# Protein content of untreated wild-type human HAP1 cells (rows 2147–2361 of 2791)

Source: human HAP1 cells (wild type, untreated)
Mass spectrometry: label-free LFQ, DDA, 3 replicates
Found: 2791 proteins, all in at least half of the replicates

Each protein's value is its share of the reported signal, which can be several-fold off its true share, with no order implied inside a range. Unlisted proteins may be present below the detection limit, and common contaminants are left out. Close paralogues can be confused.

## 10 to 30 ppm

AAGAB
AATF
ABI1
ABRACL
ADD3
AHCTF1
AK3
AK4
ALDH5A1
ANAPC1
APOO
ASS1
ATL3
ATP11C
ATP6V0D1
AURKB
BABAM2
BUD23
C9orf78
CA2
CASP8
CBR3
CD276
CDC23
CDK2AP1
CFDP1
CGGBP1
CHAF1A
CHD1
CHID1
CIAO2B
CLPB
COA4
COL6A1
COMMD2
COPS7A
CORO1A
COX6C
CRK
CSTB
CTPS2
CTSA
CUL5
CWC27
DAP3
DBT
DCUN1D5
DDX10
DDX19A/DDX19B
DDX54
DDX56
DHRS4
DHX16
DLG3
DNAJC2
DNASE2
DOHH
DR1
DRAP1
DUSP3
EARS2
EIF2B1
EIF4E2
ERBIN
ETHE1
F11R
FAF1
FAHD2A/FAHD2B
FAM162A
FLAD1
FN1
FTO
GABARAP/GABARAPL1
GALE
GFM2
GINS3
GNL2
GOPC
GSS
GSTA4
GTF3C3
HAX1
HEBP1
HELZ2
HIBADH
HNRNPK
IFI30
INTS14
INTS9
IVD
JMJD6
LAMC1
LANCL1
LARP7
LGALSL
LIMA1
LIMD1
LOC400499
LRBA
LSM1
LSR
MACROD1
MBNL1
MCCC2
METTL3
MID1IP1
MINPP1
MIPEP
MLF2
MLH1
MPHOSPH10
MPI
MPST
MRPL11
MRPL3
MRPL45
MRPL47
MRPS17
MRPS22
MRPS23
MRPS31
MRPS6
MTA3
MTX1
NAF1
NDUFA13
NDUFS5
NLN
NSUN5
NUDT1
NUDT16
NUP58
ORC3
OSGEP
OTX2
OXA1L
OXSR1
PAK4
PALM
PARVB
PCF11
PDCD2L
PDCL3
PEX14
PGRMC2
PKN2
POGLUT3
POGZ
POLD3
POLR2F
PPM1B
PPP1R10
PPP2R1B
PPP4C
PPP4R3A
PPWD1
PRKRA
PRMT3
PSME4
PTGES2
PTGR2
PURA
PUS1
RAD23A
RBM28
RBM42
RGS10
RPAP3
RPS6KA3
RRS1
RTN3
RXRG/RXRA/RXRB
SAAL1
SCYL1
SCYL2
SHTN1
SLC4A7
SNAP23
SNRPA
SNTB2
SP1
SPAG5
STRN4
STX7
SWAP70
TAMM41
TBL2
TFIP11
THYN1
TIMELESS
TM9SF2
TMEM126A
TOR1A
TTC9C
UAP1
UBE4B
UBR7
URB2
USP13
USP22
UTP3
UTP6
VAC14
VAMP7
VPS25
VPS28
VPS33A
VPS35L
VPS4B
WTAP
YY1
ZC3HC1
ZFAND5
ZNF428
ZNF512